Title: Ubiquitin-conjugating enzyme E2 ubc-18 (ubc-18) in Caenorhabditis elegans

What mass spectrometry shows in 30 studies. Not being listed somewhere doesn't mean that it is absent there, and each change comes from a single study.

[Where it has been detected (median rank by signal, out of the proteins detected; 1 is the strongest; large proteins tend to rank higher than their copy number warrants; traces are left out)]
- embryo; no. 220 of 1900 (1 study)
- whole body; no. 800 of 4900 (10 studies, middle half 680 to 970)
- whole animal; no. 770 of 4300 (3 studies, 510 to 1300)
- whole organism; no. 840 of 4100 (6 studies, 360 to 1800)
- dauer larva; no. 760 of 3100 (1 study)
- L4 larva; no. 1100 of 3800 (2 studies, 840 to 1300)
- whole worm; no. 680 of 1400 (1 study)
- larva; no. 1100 of 3300 (1 study)
- gravid adult; no. 1100 of 3400 (1 study)
- adult worm; no. 1100 of 2100 (1 study)
- gonad; no. 1300 of 2500 (1 study)
- intestine; no. 1300 of 2100 (1 study)
- young adult; no. 2300 of 5200 (2 studies, 1600 to 3100)

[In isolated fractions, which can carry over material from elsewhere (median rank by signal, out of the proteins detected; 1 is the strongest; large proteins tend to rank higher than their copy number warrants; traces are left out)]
- whole-animal lysate, soluble fraction; no. 670 of 4000 (1 study)

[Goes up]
- single whole adult Caenorhabditis elegans worms | adult day 10 vs adult day 1 | 1.8-fold (n=10)
- single whole adult Caenorhabditis elegans worms | adult day 5 vs adult day 1 | 2-fold (n=11)
- insoluble protein aggregates from Caenorhabditis elegans | day 6 vs day 0, wild type | 1.6-fold (n=3)
- 1-day-old adult Caenorhabditis elegans wild-type worms | cisplatin (300 ug/ml, 6 h) vs untreated | 1.3-fold (n=4)

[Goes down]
- whole daf-2(e1370) mutant Caenorhabditis elegans larvae | L3 larvae (exiting dauer) vs dauer larvae | 2.1-fold (n=3)